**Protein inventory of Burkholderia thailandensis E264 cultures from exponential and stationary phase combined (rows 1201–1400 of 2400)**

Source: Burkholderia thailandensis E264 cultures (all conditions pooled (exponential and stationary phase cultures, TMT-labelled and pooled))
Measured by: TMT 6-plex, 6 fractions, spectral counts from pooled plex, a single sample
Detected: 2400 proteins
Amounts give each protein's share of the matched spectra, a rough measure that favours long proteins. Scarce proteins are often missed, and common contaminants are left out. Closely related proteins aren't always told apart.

| Rank | Symbol | Protein id | Protein name | Abundance (%) |
| --- | --- | --- | --- | --- |
| 1201 | BTH_II0552 | Q2T7U7 | Lipopolysaccharide biosynthesis protein, putative | 0.022 |
| 1202 | hisF | Q2SUA8 | Imidazole glycerol phosphate synthase subunit HisF | 0.022 |
| 1203 | BTH_I2874 | Q2SUL3 | Cytochrome C oxidase subunit 1 | 0.022 |
| 1204 | rpmE2 | Q2SWG5 | Large ribosomal subunit protein bL31B | 0.022 |
| 1205 | def-2 | Q2SX02 | Peptide deformylase | 0.022 |
| 1206 | argA | Q2SXI1 | Amino-acid acetyltransferase | 0.022 |
| 1207 | BTH_I2696 | Q2SV38 | Uncharacterized protein | 0.022 |
| 1208 | BTH_I2625 | Q2SVA9 | RND efflux system, outer membrane lipoprotein, NodT family protein | 0.022 |
| 1209 | hisH | Q2SUA6 | Imidazole glycerol phosphate synthase subunit HisH | 0.022 |
| 1210 | BTH_I1578 | Q2SY79 | CENP-V/GFA domain-containing protein | 0.022 |
| 1211 | BTH_I0950 | Q2SZZ5 | Endoribonuclease, L-PSP family | 0.022 |
| 1212 | BTH_II1687 | Q2T4L8 | Cyclic nucleotide-binding domain protein | 0.022 |
| 1213 | BTH_II2131 | Q2T3D0 | Amino acid ABC transporter, periplasmic amino acid-binding protein | 0.022 |
| 1214 | BTH_I0449 | Q2T1E2 | Phosphoenolpyruvate--protein phosphotransferase | 0.022 |
| 1215 | ribF | Q2T0H2 | Riboflavin biosynthesis protein | 0.022 |
| 1216 | BTH_I0821 | Q2T0C2 | Membrane protein, putative | 0.022 |
| 1217 | BTH_I1273 | Q2SZ29 | YceI-like family protein | 0.022 |
| 1218 | hemH | Q2SYZ9 | Ferrochelatase | 0.022 |
| 1219 | BTH_I1725 | Q2SXT9 | Sigma factor algU regulatory protein MucB | 0.022 |
| 1220 | BTH_I2155 | Q2SWM3 | DNA polymerase III, delta prime subunit | 0.022 |
| 1221 | nodI | Q2SVP3 | Nod factor export ATP-binding protein I | 0.022 |
| 1222 | ihfA | Q2SVE4 | Integration host factor subunit alpha | 0.022 |
| 1223 | BTH_I2635 | Q2SV99 | Lipoprotein, putative | 0.022 |
| 1224 | BTH_I3102 | Q2SU02 | DUF1835 domain-containing protein | 0.022 |
| 1225 | BTH_II1977 | Q2T3S8 | Lipopolysaccharide core biosynthesis heptosyltransferase, putative | 0.022 |
| 1226 | BTH_II1905 | Q2T400 | Oxidoreductase, 2OG-Fe(II) oxygenase family | 0.022 |
| 1227 | BTH_II1583 | Q2T4X1 | Alpha-2-macroglobulin family N-terminal region family | 0.022 |
| 1228 | BTH_II1544 | Q2T510 | Flagellar hook-associated protein 2 | 0.022 |
| 1229 | BTH_I3176 | Q2STS9 | CheY | 0.022 |
| 1230 | BTH_I0744 | Q2T0J9 | Superoxide dismutase | 0.022 |
| 1231 | BTH_I0163 | Q2T278 | Response regulator | 0.022 |
| 1232 | BTH_I2533 | Q2SVJ9 | DUF2968 domain-containing protein | 0.022 |
| 1233 | BTH_II0805 | Q2T747 | Transcriptional regulator, LuxR family | 0.022 |
| 1234 | BTH_II1768 | Q2T4D7 | Glutathione S-transferase, putative | 0.022 |
| 1235 | rfbG | Q2T3S2 | CDP-glucose 4,6-dehydratase (O-antigen-related) | 0.022 |
| 1236 | BTH_I0559 | Q2T133 | DUF502 domain-containing protein | 0.022 |
| 1237 | BTH_I0490 | Q2T1A2 | 3-deoxy-D-manno-octulosonate 8-phosphate phosphatase KdsC | 0.022 |
| 1238 | tolQ | Q2SYS7 | Tol-Pal system protein TolQ | 0.022 |
| 1239 | BTH_II1130 | Q2T672 | ATP-dependent helicase, DEAD/DEAH family | 0.022 |
| 1240 | BTH_I3329 | Q2STC8 | Branched-chain amino acid ABC transporter, periplasmic branched-chain amino acid-binding protein | 0.022 |
| 1241 | dnaA | Q2STL6 | Chromosomal replication initiator protein DnaA | 0.022 |
| 1242 | BTH_I2998 | Q2SU97 | ABC transporter, ATP-binding protein | 0.022 |
| 1243 | dnaQ | Q2SUU6 | DNA polymerase III subunit epsilon | 0.022 |
| 1244 | rsfS | Q2SZT4 | Ribosomal silencing factor RsfS | 0.022 |
| 1245 | BTH_I2085 | Q2SWU0 | Threonine dehydratase catabolic | 0.022 |
| 1246 | BTH_II2027 | Q2T3M9 | Transcriptional regulator, LysR family | 0.022 |
| 1247 | BTH_I0851 | Q2T092 | Outer membrane protein, OMP85 family | 0.022 |
| 1248 | fdhE | Q2T7E0 | Protein FdhE homolog | 0.021 |
| 1249 | BTH_I2660 | Q2SV74 | Transcriptional regulator, LysR family | 0.021 |
| 1250 | greA | Q2SUV7 | Transcription elongation factor GreA | 0.021 |
| 1251 | BTH_I2983 | Q2SUB2 | HIT family protein | 0.021 |
| 1252 | BTH_I3234 | Q2STM1 | HTH cro/C1-type domain-containing protein | 0.021 |
| 1253 | BTH_II2025 | Q2T3N1 | MotA/TolQ/ExbB proton channel family protein | 0.021 |
| 1254 | BTH_I3338 | Q2STB9 | Putative pterin-4-alpha-carbinolamine dehydratase | 0.021 |
| 1255 | purN | Q2T0H1 | Phosphoribosylglycinamide formyltransferase | 0.021 |
| 1256 | BTH_I1828 | Q2SXI9 | Glutamine synthetase family protein | 0.021 |
| 1257 | BTH_I1964 | Q2SX56 | Uncharacterized protein | 0.021 |
| 1258 | BTH_I2251 | Q2SWC7 | ATP-dependent helicase, putative | 0.021 |
| 1259 | atpE | Q2STE4 | ATP synthase subunit c | 0.021 |
| 1260 | rpsQ | Q2SU36 | Small ribosomal subunit protein uS17 | 0.021 |
| 1261 | coq7 | Q2SZJ3 | 3-demethoxyubiquinol 3-hydroxylase | 0.021 |
| 1262 | BTH_I1070 | Q2SZM6 | NADH-quinone oxidoreductase subunit J | 0.021 |
| 1263 | BTH_I2141 | Q2SWN7 | Medium-chain-fatty-acid--CoA ligase | 0.021 |
| 1264 | BTH_I0376 | Q2T1L5 | ABC_trans_aux domain-containing protein | 0.021 |
| 1265 | BTH_II0918 | Q2T6T4 | Phosphoribosyl pyrophosphate synthase | 0.021 |
| 1266 | BTH_I0315 | Q2T1S6 | Glyoxalase/bleomycin resistance protein/dioxygenase superfamily protein | 0.021 |
| 1267 | BTH_I1054 | Q2SZP1 | Amino acid-binding protein, putative | 0.021 |
| 1268 | BTH_I3210 | Q2STP5 | TPR domain protein | 0.021 |
| 1269 | BTH_II2304 | Q2T2V8 | 2-oxoisovalerate dehydrogenase subunit alpha | 0.021 |
| 1270 | srkA | Q2T258 | Stress response kinase A | 0.021 |
| 1271 | BTH_I0754 | Q2T0I9 | Transcriptional regulator, GntR family | 0.021 |
| 1272 | BTH_I1086 | Q2SZL0 | Enoyl-CoA hydratase/isomerase family protein | 0.021 |
| 1273 | bamE | Q2SZ95 | Outer membrane protein assembly factor BamE | 0.021 |
| 1274 | BTH_I1288 | Q2SZ14 | Pyridoxal phosphate homeostasis protein | 0.021 |
| 1275 | BTH_I1324 | Q2SYX8 | Mannose-1-phosphate guanylyltransferase | 0.021 |
| 1276 | BTH_II0242 | Q2T8Q5 | Isochorismatase, isochorismatase family | 0.021 |
| 1277 | BTH_II0542 | Q2T7V7 | Mannose-1-phosphate guanylyltransferase | 0.021 |
| 1278 | BTH_II0882 | Q2T6X0 | SRPBCC family protein | 0.021 |
| 1279 | betI | Q2T6C8 | HTH-type transcriptional regulator BetI | 0.021 |
| 1280 | murI | Q2T3N4 | Glutamate racemase | 0.021 |
| 1281 | arsC | Q2T2P2 | Arsenate reductase | 0.021 |
| 1282 | BTH_II0879 | Q2T6X3 | SCO1/SenC family protein | 0.021 |
| 1283 | BTH_II1677 | Q2T4M8 | Phenolpthiocerol synthesis type-i polyketide synthase ppsa | 0.021 |
| 1284 | gatC | Q2T294 | Aspartyl/glutamyl-tRNA(Asn/Gln) amidotransferase subunit C | 0.021 |
| 1285 | rfaC-1 | Q2SYG3 | Lipopolysaccharide heptosyltransferase I | 0.021 |
| 1286 | BTH_II1803 | Q2T4A2 | Acyl-CoA dehydrogenase | 0.021 |
| 1287 | BTH_II1164 | Q2T638 | Acetylpolyamine aminohydrolase | 0.021 |
| 1288 | pyk-2 | Q2T8U5 | Pyruvate kinase | 0.021 |
| 1289 | BTH_I2878 | Q2SUK9 | Cytochrome c4, putative | 0.021 |
| 1290 | BTH_I2204 | Q2SWH4 | Rrf2 family protein | 0.021 |
| 1291 | BTH_I2675 | Q2SV59 | Histidine kinase | 0.021 |
| 1292 | hutI | Q2SXJ3 | Imidazolonepropionase | 0.021 |
| 1293 | mnmA | Q2SZ45 | tRNA-specific 2-thiouridylase MnmA | 0.021 |
| 1294 | fabD-2 | Q2T3G3 | Malonyl CoA-acyl carrier protein transacylase | 0.021 |
| 1295 | rfaF | Q2T0T5 | Lipopolysaccharide heptosyltransferase II | 0.021 |
| 1296 | aceK | Q2T1P5 | Isocitrate dehydrogenase kinase/phosphatase | 0.021 |
| 1297 | nnrD | Q2SWP5 | Bifunctional NAD(P)H-hydrate repair enzyme | 0.021 |
| 1298 | BTH_I1696 | Q2SXW8 | Ferredoxin | 0.021 |
| 1299 | uppP1 | Q2SYE1 | Undecaprenyl-diphosphatase 1 | 0.021 |
| 1300 | BTH_I1037 | Q2SZQ8 | Transcriptional reguator, TetR family | 0.021 |
| 1301 | BTH_I0364 | Q2T1M7 | Uncharacterized protein | 0.021 |
| 1302 | BTH_I1813 | Q2SXK4 | Nitric oxide reductase | 0.021 |
| 1303 | rfbH | Q2T3S3 | Lipopolysaccharide biosynthesis protein (O-antigen-related) | 0.021 |
| 1304 | BTH_I0650 | Q2T0U3 | O-antigen polymerase family protein | 0.021 |
| 1305 | BTH_I2024 | Q2SX01 | Pseudouridine synthase family protein | 0.021 |
| 1306 | BTH_I0846 | Q2T097 | ParA family protein | 0.021 |
| 1307 | BTH_I0010 | Q2T2F4 | GspC | 0.021 |
| 1308 | tatB | Q2SUB4 | Sec-independent protein translocase protein TatB | 0.021 |
| 1309 | ppk | Q2SUX1 | Polyphosphate kinase | 0.021 |
| 1310 | BTH_I0787 | Q2T0F6 | Branched-chain amino acid ABC transporter, ATP-binding protein | 0.021 |
| 1311 | BTH_I2390 | Q2SVY8 | Glutathione S-transferase, putative | 0.021 |
| 1312 | BTH_I2640 | Q2SV94 | Uncharacterized protein family UPF0033 superfamily | 0.021 |
| 1313 | pdxJ | Q2SXT1 | Pyridoxine 5'-phosphate synthase | 0.021 |
| 1314 | BTH_I1474 | Q2SYH9 | Polysaccharide ABC transporter, ATP-binding protein | 0.021 |
| 1315 | BTH_I1394 | Q2SYQ9 | Metallo-beta-lactamase family protein | 0.021 |
| 1316 | hrcA | Q2SZ00 | Heat-inducible transcription repressor HrcA | 0.021 |
| 1317 | ispF | Q2SWT5 | 2-C-methyl-D-erythritol 2,4-cyclodiphosphate synthase | 0.019 |
| 1318 | BTH_I2810 | Q2SUS7 | Heat shock protein, Hsp20 family | 0.019 |
| 1319 | BTH_I2999 | Q2SU96 | STAS domain-containing protein | 0.019 |
| 1320 | secY | Q2SU47 | Protein translocase subunit SecY | 0.019 |
| 1321 | BTH_I3175 | Q2STT0 | Protein phosphatase CheZ | 0.019 |
| 1322 | BTH_I3336 | Q2STC1 | Transcriptional regulator, AsnC family | 0.019 |
| 1323 | BTH_I0458 | Q2T1D3 | DUF4440 domain-containing protein | 0.019 |
| 1324 | BTH_I1036 | Q2SZQ9 | Cytokinin riboside 5'-monophosphate phosphoribohydrolase | 0.019 |
| 1325 | oxa | Q2T8C6 | Beta-lactamase | 0.019 |
| 1326 | BTH_II1655 | Q2T4Q0 | Glutamate/aspartate ABC transporter, periplasmic glutamate/aspartate-binding protein | 0.019 |
| 1327 | gloA | Q2T112 | Aldoketomutase | 0.019 |
| 1328 | BTH_II0530 | Q2T7W9 | Lipoprotein, putative | 0.019 |
| 1329 | BTH_II1321 | Q2T5N2 | DUF2760 domain-containing protein | 0.019 |
| 1330 | rlmJ | Q2T3L6 | Ribosomal RNA large subunit methyltransferase J | 0.019 |
| 1331 | BTH_I0026 | Q2T2F9 | Flagellar protein FliL | 0.019 |
| 1332 | fmt | Q2T2B1 | Methionyl-tRNA formyltransferase | 0.019 |
| 1333 | BTH_I0223 | Q2T218 | Peptide ABC transporter, ATP-binding protein | 0.019 |
| 1334 | BTH_I1044 | Q2SZQ1 | RNA polymerase sigma-70 factor, ECF subfamily | 0.019 |
| 1335 | BTH_I2382 | Q2SVZ6 | RNA-binding protein | 0.019 |
| 1336 | nuoN | Q2SZM2 | NADH-quinone oxidoreductase subunit N | 0.019 |
| 1337 | BTH_I1139 | Q2SZG3 | Octaprenyl-diphosphate synthase | 0.019 |
| 1338 | minE | Q2SY86 | Cell division topological specificity factor | 0.019 |
| 1339 | cobD | Q2SXZ6 | Cobalamin biosynthesis protein CobD | 0.019 |
| 1340 | ubiV | Q2SXL2 | Ubiquinone biosynthesis protein UbiV | 0.019 |
| 1341 | BTH_I2148 | Q2SWN0 | Oxidoreductase, zinc-binding dehydrogenase family protein | 0.019 |
| 1342 | hpcD | Q2T4H4 | 5-carboxymethyl-2-hydroxymuconate delta isomerase | 0.019 |
| 1343 | BTH_I2318 | Q2SW60 | Cytochrome c family protein | 0.019 |
| 1344 | BTH_I0145 | Q2T296 | Cell shape protein MreC | 0.019 |
| 1345 | alr-2 | Q2T4J0 | Alanine racemase | 0.019 |
| 1346 | BTH_II0689 | Q2T7G1 | GDP-6-deoxy-D-lyxo-4-hexulose reductase, putative | 0.019 |
| 1347 | moaA | Q2SXV8 | GTP 3',8-cyclase | 0.019 |
| 1348 | BTH_I1106 | Q2SZJ5 | Acyl-CoA synthetase | 0.019 |
| 1349 | orn | Q2SXZ2 | Oligoribonuclease | 0.019 |
| 1350 | BTH_I1202 | Q2SZA0 | Transcriptional regulator, GntR family | 0.019 |
| 1351 | BTH_I0884 | Q2T059 | Porin | 0.019 |
| 1352 | BTH_I0834 | Q2T0A9 | Vitamin B12 receptor BtuB, putative | 0.019 |
| 1353 | BTH_I0481 | Q2T1B1 | ATP-dependent protease La domain protein | 0.019 |
| 1354 | BTH_II1217 | Q2T5Y6 | Bacterial luciferase family protein | 0.019 |
| 1355 | BTH_II1201 | Q2T602 | PKHD-type hydroxylase BTH_II1201 | 0.019 |
| 1356 | BTH_II0917 | Q2T6T5 | Aminoglycoside phosphotransferase domain-containing protein | 0.019 |
| 1357 | leuD | Q2T7H7 | 3-isopropylmalate dehydratase small subunit | 0.019 |
| 1358 | BTH_I1829 | Q2SXI8 | Aminotransferase, class III | 0.019 |
| 1359 | BTH_I3252 | Q2STK3 | Alginate_lyase domain-containing protein | 0.019 |
| 1360 | BTH_I2290 | Q2SW88 | Transcriptional regulator, TetR family | 0.019 |
| 1361 | BTH_I2683 | Q2SV51 | Transcriptional regulator, LysR family | 0.019 |
| 1362 | BTH_I2955 | Q2SUD7 | Type VI secretion system-associated protein TagF | 0.019 |
| 1363 | BTH_II0945 | Q2T6Q7 | Nitric oxide reductase | 0.019 |
| 1364 | hpaR | Q2T4G9 | Homoprotocatechuate degradation operon regulator, HpaR | 0.019 |
| 1365 | BTH_II2302 | Q2T2W0 | Dihydrolipoamide acetyltransferase component of pyruvate dehydrogenase complex | 0.019 |
| 1366 | uvrC | Q2SXS5 | UvrABC system protein C | 0.019 |
| 1367 | thiE | Q2SU90 | Thiamine-phosphate synthase | 0.019 |
| 1368 | BTH_I2686 | Q2SV48 | H-NS histone family protein | 0.019 |
| 1369 | BTH_I2577 | Q2SVF5 | Antibiotic biosynthesis monooxygenase domain protein | 0.019 |
| 1370 | BTH_I2309 | Q2SW69 | ATP-binding protein | 0.019 |
| 1371 | BTH_I2212 | Q2SWG6 | Membrane protein, putative | 0.019 |
| 1372 | fdx | Q2SXD9 | 2Fe-2S ferredoxin | 0.019 |
| 1373 | BTH_I1776 | Q2SXP1 | Arginine N-succinyltransferase, alpha chain | 0.019 |
| 1374 | ribE | Q2SYB4 | Riboflavin synthase, alpha subunit | 0.019 |
| 1375 | BTH_II2331 | Q2T2T1 | Amidase family protein | 0.019 |
| 1376 | BTH_I1232 | Q2SZ70 | OsmC/Ohr family protein | 0.019 |
| 1377 | kynA | Q2T0N4 | Tryptophan 2,3-dioxygenase | 0.019 |
| 1378 | BTH_I0551 | Q2T141 | HIT domain protein | 0.019 |
| 1379 | ispE | Q2T1B6 | 4-diphosphocytidyl-2-C-methyl-D-erythritol kinase | 0.019 |
| 1380 | BTH_I0395 | Q2T1J6 | Acyl-CoA dehydrogenase domain protein | 0.019 |
| 1381 | BTH_I0158 | Q2T283 | Transcriptional regulator, TetR family | 0.019 |
| 1382 | rlmB | Q2SVL2 | 23S rRNA (guanosine-2'-O-)-methyltransferase RlmB | 0.019 |
| 1383 | BTH_I3008 | Q2SU87 | Oxidoreductase, FAD-binding | 0.019 |
| 1384 | BTH_II2180 | Q2T381 | Methyl-accepting chemotaxis protein | 0.019 |
| 1385 | BTH_I2803 | Q2SUT4 | Malonate decarboxylase alpha-subunit | 0.019 |
| 1386 | BTH_I1839 | Q2SXH9 | YNCE-like beta-propeller domain-containing protein | 0.019 |
| 1387 | BTH_II0279 | Q2T8L8 | Methoxy mycolic acid synthase 2 | 0.019 |
| 1388 | prpD | Q2T7J5 | 2-methylcitrate dehydratase | 0.019 |
| 1389 | BTH_I2693 | Q2SV41 | Rhs element Vgr protein, putative | 0.019 |
| 1390 | BTH_I0062 | Q2T2J1 | 3-hydroxyacyl-CoA dehydrogenase | 0.019 |
| 1391 | nadA | Q2T0G7 | Quinolinate synthase | 0.019 |
| 1392 | BTH_I0965 | Q2SZY0 | ATPase, AAA family protein | 0.019 |
| 1393 | BTH_I0987 | Q2SZV8 | Heptosyltransferase family protein | 0.019 |
| 1394 | BTH_I0989 | Q2SZV6 | Glycosyl transferase, group 1 family protein | 0.019 |
| 1395 | BTH_I1756 | Q2SXR1 | ABC transporter, permease/ATP-binding protein | 0.019 |
| 1396 | BTH_II1242 | Q2T5W1 | Dioxygenase, TauD/TfdA family | 0.019 |
| 1397 | BTH_I1871 | Q2SXE8 | Iron-sulfur cluster binding protein | 0.019 |
| 1398 | BTH_I2329 | Q2SW49 | Dihydroxyacetone kinase | 0.019 |
| 1399 | BTH_I2287 | Q2SW91 | RND efflux system, outer membrane lipoprotein, NodT family | 0.019 |
| 1400 | BTH_I2438 | Q2SVU0 | Transglut_core3 domain-containing protein | 0.017 |